# Macaca fascicularis CAPN5, Calpain 5

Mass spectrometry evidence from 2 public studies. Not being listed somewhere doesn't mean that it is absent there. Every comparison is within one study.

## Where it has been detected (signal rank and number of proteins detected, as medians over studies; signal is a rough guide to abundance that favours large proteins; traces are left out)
- liver [rank 2200 of 4300 (1 study)]
- cerebral cortex [rank 2800 of 5300 (1 study)]
- spinal cord [rank 3000 of 5200 (1 study)]